Gallus gallus ETFA Electron transfer flavoprotein subunit alpha [A0A1D5PC99]

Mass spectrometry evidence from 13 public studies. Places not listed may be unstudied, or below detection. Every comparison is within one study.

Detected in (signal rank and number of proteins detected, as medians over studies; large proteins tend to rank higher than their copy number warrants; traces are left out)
liver: rank 79 of 3300 (2 studies, 41 to 120)
skeletal muscle: rank 89 of 1000 (1 study)
chondrogenic micromass culture: rank 320 of 5900 (1 study)
DT40 cells: rank 350 of 5100 (2 studies, 310 to 400)
brain: rank 520 of 6300 (1 study)
midbrain: rank 540 of 5800 (1 study)
bursa of Fabricius (Gallus gallus with Reticuloendotheliosis virus): rank 570 of 5600 (1 study)
breast muscle: rank 220 of 840 (2 studies, 150 to 300)
embryonic fibroblasts: rank 830 of 2300 (1 study)

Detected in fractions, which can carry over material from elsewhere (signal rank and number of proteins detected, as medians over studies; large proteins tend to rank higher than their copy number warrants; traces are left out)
pectoralis major muscle, sarcoplasmic reticulum: rank 450 of 1700 (1 study)
DT40 cells, chromatin: rank 1500 of 5700 (1 study)

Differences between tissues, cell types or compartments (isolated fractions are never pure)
Gallus gallus embryo cells; migrasomes (trypsin) vs cell body: 2.1-fold higher (n=2)